**Abi3bp – ABI family member 3 binding protein in Rattus norvegicus [A0A8I6AGS4]**

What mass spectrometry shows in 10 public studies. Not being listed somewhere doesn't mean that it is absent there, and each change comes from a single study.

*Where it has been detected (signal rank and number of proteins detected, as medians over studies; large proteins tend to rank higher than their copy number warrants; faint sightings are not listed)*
• biotube graft | #570 of 1600 (1 study)
• bone marrow mesenchymal stromal cells | #1800 of 7300 (1 study)
• skeletal muscle | #1700 of 3400 (1 study)
• right atrium | #2500 of 5700 (1 study)
• left atrium | #2500 of 5600 (1 study)
• heart | #2500 of 5400 (4 studies, 910 to 3100)
• right ventricle | #2700 of 5300 (1 study)
• left ventricle | #2900 of 5400 (1 study)
• lung | #4100 of 7600 (2 studies, 3400 to 4900)

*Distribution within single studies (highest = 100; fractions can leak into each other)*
• skeletal muscle 100, lung 37, testis 9

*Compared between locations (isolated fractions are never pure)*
• defect callus with scaffold vs contralateral bone, non-diabetic rats, 21 days [femoral bone tissue of rats]: 1.5-fold higher (n=4)
• defect callus with scaffold vs contralateral bone, diabetic rats, 21 days [femoral bone tissue of rats]: 1.7-fold higher (n=4)
• leg muscle vs kidney [Rattus norvegicus]: quantified only in leg muscle (n=4)